== EIF2S3 Eukaryotic translation initiation factor 2 subunit 3, Homo sapiens (entries 1 to 243 of 729) ==

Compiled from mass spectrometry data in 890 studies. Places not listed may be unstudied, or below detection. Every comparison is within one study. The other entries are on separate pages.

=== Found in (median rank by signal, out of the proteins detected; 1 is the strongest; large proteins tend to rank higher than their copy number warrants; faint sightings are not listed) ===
  PEO1 cells  #140 of 6300 (1 study)
  H460 cells  #140 of 6500 (1 study)
  OV81.2 cells  #160 of 7200 (1 study)
  SW480 and SW620 cells  #120 of 3700 (1 study)
  PSN1 cells  #210 of 8900 (1 study)
  293T cells (Homo sapiens with Severe acute respiratory syndrome coronavirus 2)  #200 of 7600 (1 study)
  293T cells  #200 of 7600 (1 study)
  COR-L24 cells  #220 of 8500 (1 study)
  SU.86.86 cells  #220 of 7900 (1 study)
  ES-2 cells  #170 of 4800 (1 study)
  NIH:OVCAR-3 cells  #170 of 4900 (1 study)
  Huh7 cells (Homo sapiens with Severe acute respiratory syndrome coronavirus 2)  #220 of 7600 (1 study)
  KM12 cells  #200 of 6700 (1 study)
  OECM-1 cells  #210 of 6700 (1 study)
  JHOC-5 cells  #220 of 6900 (2 studies, 140 to 300)
  SW1463 cells  #250 of 8600 (1 study)
  OVSAHO cells  #200 of 5000 (1 study)
  SNU-423 cells  #230 of 6600 (1 study)
  SW620 cells  #240 of 6500 (5 studies, 190 to 530)
  cultured breast cell line  #250 of 6900 (1 study)
  bladder cancer cell lines  #210 of 4900 (1 study)
  NCI-H1650 cells  #180 of 3300 (1 study)
  cervical squamous cell carcinoma cells  #250 of 6300 (1 study)
  CaOV3 cells  #220 of 5000 (1 study)
  DKFZ-BT40 cells  #240 of 5600 (1 study)
  TT cells  #290 of 8100 (1 study)
  U1 cells (Homo sapiens with Human immunodeficiency virus 1)  #260 of 6400 (1 study)
  lymphoma cell lines  #320 of 9100 (1 study)
  placenta barrier model  #280 of 7000 (1 study)
  glioblastoma stem cells  #200 of 3400 (1 study)
  KYSE-270 cells  #310 of 8300 (1 study)
  glioma stem cells  #290 of 7000 (3 studies, 260 to 920)
  A2780 cells  #300 of 7300 (3 studies, 170 to 380)
  DKFZ-BT66 cells  #270 of 5700 (1 study)
  HMC3 cells  #320 of 8200 (1 study)
  fibroblasts (Homo sapiens with Human betaherpesvirus 5)  #300 of 6900 (1 study)
  UM-UC-3 cells  #230 of 4100 (2 studies, 140 to 330)
  QBI-293 cells  #310 of 7000 (1 study)
  pericytes  #300 of 6500 (1 study)
  AGS cells  #270 of 5300 (3 studies, 240 to 280)
  Caco-2 cells  #310 of 6800 (3 studies, 220 to 890)
  Ishikawa cells  #310 of 6800 (1 study)
  SEM cells  #350 of 8100 (1 study)
  HT-1080 cells  #360 of 8500 (2 studies, 230 to 480)
  trophectoderm-like cells  #360 of 8600 (1 study)
  NCI-H2030 cells  #310 of 6200 (1 study)
  H292 cells  #160 of 1700 (1 study)
  OCI cells  #220 of 2900 (1 study)
  KM12SM cells  #330 of 6700 (1 study)
  OVCAR-3 cells  #380 of 8700 (2 studies, 200 to 560)
  HCCLM3 cells  #310 of 5800 (1 study)
  NBL-S cells  #260 of 3900 (1 study)
  SNU-C5 cells (Homo sapiens with Escherichia coli)  #400 of 9100 (1 study)
  SK-MEL-2 cells  #340 of 6600 (1 study)
  KM12C cells  #340 of 6800 (1 study)
  OV231 cells  #360 of 7200 (1 study)
  RCC4 cells  #340 of 6300 (1 study)
  H1299 cells  #360 of 7300 (3 studies, 320 to 370)
  PC-3 cells  #340 of 6400 (7 studies, 160 to 680)
  pancreas  #290 of 4500 (5 studies, 180 to 1200)
  Caco-2 cells (Homo sapiens with Severe acute respiratory syndrome coronavirus 2)  #310 of 5200 (3 studies, 220 to 560)
  HaCaT cells (Homo sapiens with Human alphaherpesvirus 1)  #330 of 5800 (1 study)
  SW480 cells  #350 of 6700 (6 studies, 140 to 1500)
  SUIT-2.028 cells  #180 of 1700 (1 study)
  SNU-C5 cells  #390 of 8000 (1 study)
  WM-266-4 cells  #220 of 2500 (1 study)
  T24 cells  #390 of 7700 (2 studies, 280 to 510)
  Merkel cell carcinoma xenograft tumor (Homo sapiens with Mus musculus)  #460 of 11000 (1 study)
  pancreatic cancer cells  #350 of 6300 (3 studies, 330 to 1100)
  C-28/I2 cells  #280 of 3800 (1 study)
  NLF cells  #270 of 3600 (1 study)
  IGROV1 cells  #320 of 5200 (1 study)
  OVCAR-8 cells  #350 of 6000 (1 study)
  endothelial cells  #300 of 4300 (1 study)
  pericytes (Homo sapiens with Human immunodeficiency virus 1 with Severe acute respiratory syndrome coronavirus 2)  #370 of 6500 (1 study)
  T47D cells  #330 of 5200 (6 studies, 140 to 640)
  JSQ-3 cells  #260 of 3300 (1 study)
  tumor pericytes  #350 of 5600 (1 study)
  A549-ACE2 cells  #370 of 6300 (1 study)
  A549 cells (Homo sapiens with Human adenovirus C serotype 5)  #350 of 5600 (1 study)
  DLD-1 cells  #380 of 6600 (5 studies, 230 to 930)
  meibomian gland carcinoma cells  #280 of 3800 (1 study)
  Hep3B2.1-7 cells  #380 of 6600 (1 study)
  BT-549 cells  #360 of 5900 (4 studies, 270 to 710)
  LN-229 cells  #250 of 2900 (1 study)
  low-grade serous ovarian carcinoma cell lines  #350 of 5500 (1 study)
  HPAF-II cells  #340 of 4900 (1 study)
  A549-ACE2 cells (Homo sapiens with Severe acute respiratory syndrome coronavirus 2)  #380 of 6300 (1 study)
  Capan-2 cells  #340 of 4900 (1 study)
  MIA PaCa-2 cells  #350 of 5100 (7 studies, 270 to 440)
  Huh7 cells (Homo sapiens with MERS coronavirus)  #400 of 6900 (1 study)
  BE(2)-C cells  #360 of 5400 (2 studies, 270 to 450)
  colon cancer cells  #380 of 6100 (1 study)
  CD4+CCR6+ T cells  #350 of 5000 (1 study)
  D283 Med cells  #480 of 9600 (1 study)
  HD-MB03 cells  #330 of 4300 (2 studies, 140 to 510)
  K562 cells  #390 of 6200 (19 studies, middle half 290 to 480)
  MD55A3 cells  #440 of 7700 (1 study)
  bone marrow plasma cells  #310 of 3900 (1 study)
  Jurkat cells  #370 of 5400 (10 studies, middle half 310 to 480)
  head and neck squamous cell carcinoma tumor  #490 of 9200 (1 study)
  urothelial cells  #450 of 7500 (1 study)
  pericytes (Homo sapiens with Severe acute respiratory syndrome coronavirus 2)  #420 of 6500 (1 study)
  1BR3-hTERT cells  #450 of 7400 (1 study)
  HAP1 cells  #440 of 7100 (8 studies, middle half 410 to 480)
  Huh1 cells  #400 of 5900 (2 studies, 360 to 450)
  LNCaP cells  #340 of 4000 (5 studies, 330 to 640)
  SW1710 cells  #270 of 2500 (1 study)
  HCT116 cells  #440 of 6700 (15 studies, middle half 360 to 600)
  HGEK-16 gingival keratinocytes (Homo sapiens with Aggregatibacter aphrophilus with Aggregatibacter actinomycetemcomitans)  #310 of 3300 (1 study)
  A549 cells  #430 of 6500 (21 studies, middle half 370 to 560)
  KURAMOCHI cells  #380 of 5100 (1 study)
  RT-112 cells  #270 of 2600 (1 study)
  Huh7 cells  #460 of 7200 (11 studies, middle half 400 to 990)
  VM-Cub-1 cells  #260 of 2400 (1 study)
  HPNE cells  #380 of 4900 (1 study)
  MDA-MB-231 cells  #410 of 5600 (22 studies, middle half 310 to 580)
  medulloblastoma tumor  #490 of 8300 (1 study)
  MRC-5 cells (Homo sapiens with Simian adenovirus Y25 with Severe acute respiratory syndrome coronavirus 2)  #420 of 5900 (1 study)
  GSC456 glioblastoma stem cells  #460 of 7000 (1 study)
  RKO cells  #400 of 5200 (3 studies, 200 to 600)
  A549 cells (Homo sapiens with Simian adenovirus Y25 with Severe acute respiratory syndrome coronavirus 2)  #440 of 6400 (1 study)
  Calu-3 cells (Homo sapiens with Severe acute respiratory syndrome coronavirus 2)  #470 of 7400 (4 studies, 320 to 760)
  cholangiocytes  #480 of 7500 (1 study)
  pancreatic islets  #420 of 5800 (2 studies, 290 to 550)
  iPS cells  #340 of 3800 (4 studies, 310 to 590)
  Panc-1 cells  #470 of 7200 (4 studies, 380 to 620)
  internal thoracic artery endothelial cells  #300 of 3000 (1 study)
  urothelial cells (Homo sapiens with BK polyomavirus)  #480 of 7500 (1 study)
  skeletal muscle myotubes  #320 of 3300 (1 study)
  OPM-2 cells  #520 of 8100 (1 study)
  patient-derived tumoroids  #470 of 6600 (1 study)
  EGI-1 cells  #440 of 5800 (1 study)
  H441 cells  #500 of 7600 (3 studies, 490 to 800)
  HFFF2 cells (Homo sapiens with Human betaherpesvirus 5)  #480 of 6800 (1 study)
  BJ-5ta cells  #470 of 6400 (1 study)
  HGEK-16 gingival keratinocytes  #320 of 3100 (1 study)
  U-87 MG cells  #430 of 5400 (2 studies, 390 to 470)
  NCI-H23 cells  #430 of 5400 (2 studies, 260 to 600)
  Ramos cells  #390 of 4500 (3 studies, 310 to 470)
  Huh7 cells (Homo sapiens with SARS coronavirus)  #480 of 6500 (1 study)
  BPH1 cells  #240 of 1600 (1 study)
  telencephalic organoids  #460 of 5900 (1 study)
  MRC-5 cells  #460 of 5900 (1 study)
  fibroblasts (Homo sapiens with human cytomegalovirus)  #480 of 6600 (1 study)
  HGEK-16 gingival keratinocytes (Homo sapiens with Aggregatibacter actinomycetemcomitans)  #340 of 3300 (1 study)
  MCF7 and T47D cells  #520 of 7400 (1 study)
  U937 cells  #420 of 4900 (5 studies, 250 to 470)
  Patu-T cells  #320 of 2800 (1 study)
  SNU-387 cells  #480 of 6300 (2 studies, 470 to 500)
  HGEK-16 gingival keratinocytes (Homo sapiens with Aggregatibacter aphrophilus)  #350 of 3300 (1 study)
  SK-HEP-1 cells  #370 of 3600 (1 study)
  HT-29 cells  #550 of 8300 (4 studies, 210 to 720)
  EA.hy926 cells  #540 of 7900 (2 studies, 340 to 750)
  CHP-212 cells  #270 of 1900 (1 study)
  lung microvascular endothelial cells  #410 of 4600 (1 study)
  ABC-1 cells  #350 of 3300 (1 study)
  blood  #360 of 3400 (1 study)
  luminal progenitor cells  #470 of 5800 (1 study)
  osteosarcoma cells  #520 of 7100 (1 study)
  iPSC-derived neurons  #510 of 6900 (3 studies, 360 to 640)
  renal proximal tubular epithelial cells (Homo sapiens with BK polyomavirus)  #530 of 7500 (1 study)
  HEK293 cells  #500 of 6400 (23 studies, middle half 380 to 680)
  mesangial cells  #510 of 6800 (1 study)
  T2 cells  #420 of 4700 (1 study)
  astrocytes (Homo sapiens with Human immunodeficiency virus 1 with Severe acute respiratory syndrome coronavirus 2)  #460 of 5600 (1 study)
  renal proximal tubular epithelial cells  #540 of 7500 (1 study)
  A375 cells  #480 of 6000 (8 studies, middle half 400 to 520)
  brain microvascular endothelial cells  #440 of 4900 (5 studies, 330 to 590)
  neuroepithelial stem cells  #360 of 3200 (1 study)
  SCC61 cells  #360 of 3300 (1 study)
  MCF7-TR cells  #220 of 1300 (1 study)
  NCI-H660 cells  #610 of 9500 (1 study)
  HFFF2 cells  #520 of 6700 (1 study)
  EBC-1 cells  #540 of 7100 (1 study)
  NB1 cells  #580 of 8300 (2 studies, 490 to 680)
  astrocytes (Homo sapiens with Severe acute respiratory syndrome coronavirus 2)  #480 of 5600 (1 study)
  C-33 A cells  #240 of 1400 (1 study)
  stratum corneum  #390 of 3500 (1 study)
  MOLT-4 cells  #470 of 5000 (1 study)
  LX-2 cells  #560 of 7300 (2 studies, 440 to 690)
  BxPC-3 cells  #380 of 3400 (2 studies)
  HFFF-TERT fibroblasts (Homo sapiens with Human betaherpesvirus 5)  #560 of 7000 (2 studies, 550 to 560)
  OCI-AML3 cells  #440 of 4300 (1 study)
  kidney tubular epithelial cells  #640 of 9200 (1 study)
  THP-1 cells  #510 of 5900 (10 studies, middle half 410 to 610)
  LUHMES cells  #460 of 4700 (2 studies, 380 to 540)
  HEK293T cells  #510 of 5700 (28 studies, middle half 370 to 680)
  embryonic stem cells  #530 of 6200 (2 studies, 490 to 570)
  HEK293 Flp-In cells  #620 of 8400 (1 study)
  giant cell tumor of bone cells  #570 of 7000 (1 study)
  induced pluripotent stem cells  #580 of 7300 (13 studies, middle half 300 to 700)
  BT12 cells  #330 of 2400 (1 study)
  MCF10A cells  #540 of 6300 (7 studies, 340 to 700)
  HFFF-TERT fibroblasts  #560 of 6900 (2 studies, 460 to 670)
  HFFF-TERT fibroblasts (Homo sapiens with Vaccinia virus)  #570 of 6900 (2 studies, 450 to 680)
  AMO-1 cells  #500 of 5300 (1 study)
  astrocytes  #430 of 4000 (3 studies, 340 to 730)
  T cells  #440 of 4000 (5 studies, 300 to 800)
  LS174T cells  #530 of 6000 (1 study)
  brain endothelial cells  #640 of 8500 (1 study)
  Tig120 fibroblasts  #410 of 3500 (1 study)
  BT-20 cells  #620 of 8100 (1 study)
  CD4+ T cells  #610 of 7700 (3 studies, 500 to 1000)
  aortic endothelial cells  #640 of 8600 (1 study)
  ovarian clear cell carcinoma cells  #540 of 6100 (1 study)
  pancreatic stellate cells  #450 of 4200 (1 study)
  hTERT RPE-1 cells  #610 of 7800 (2 studies, 510 to 720)
  SH-SY5Y cells  #600 of 7300 (12 studies, middle half 450 to 770)
  RPE1 cells  #390 of 3000 (3 studies, 280 to 400)
  U2OS cells  #590 of 7000 (8 studies, middle half 490 to 690)
  LP-1 cells  #640 of 8100 (1 study)
  LNCaP-abl cells  #310 of 1900 (1 study)
  lung tumor  #580 of 6600 (3 studies, 400 to 820)
  lymphoblastoid cells  #430 of 3600 (2 studies, 420 to 440)
  A549 cells (Homo sapiens with Influenza A virus)  #680 of 8800 (2 studies, 480 to 880)
  A375R cells  #550 of 5600 (1 study)
  SQ20B cells  #410 of 3200 (1 study)
  MM.1S cells  #540 of 5400 (3 studies, 510 to 580)
  LPS141 cells  #600 of 6600 (1 study)
  MCF7 cells  #530 of 5200 (20 studies, middle half 440 to 600)
  SUM159PT cells  #600 of 6400 (2 studies, 270 to 920)
  bone marrow mesenchymal stem cells  #560 of 5500 (2 studies, 480 to 630)
  carotid atherosclerotic plaque  #500 of 4400 (1 study)
  colorectal cancer organoids  #510 of 4600 (4 studies, 320 to 1500)
  SiHa cells  #280 of 1400 (1 study)
  hESC-derived organoids  #640 of 7200 (1 study)
  articular chondrocytes  #640 of 7200 (1 study)
  KCNR cells  #700 of 8700 (1 study)
  OKF6/TERT1 cells  #490 of 4100 (1 study)
  prostate cancer cells  #700 of 8400 (2 studies, 620 to 780)
  embryo  #260 of 1200 (1 study)
  HepG2 cells  #630 of 6700 (15 studies, middle half 540 to 880)
  Caki-1 cells  #360 of 2200 (1 study)
  Huh7 xenograft tumor (Homo sapiens with Mus musculus)  #510 of 4400 (1 study)
  Burkitt lymphoma tumor  #540 of 4900 (1 study)
  N/TERT-1 keratinocytes  #640 of 6900 (1 study)
  CD8+ CAR-T cells  #630 of 6400 (1 study)
  lung endothelial cells  #730 of 8500 (1 study)
  MEG-01 cells  #680 of 7300 (2 studies, 520 to 840)
  OMM2.3 cells  #460 of 3300 (1 study)
  ovarian tumor  #750 of 8900 (1 study)
  RD cells (Homo sapiens with Enterovirus A71)  #400 of 2600 (1 study)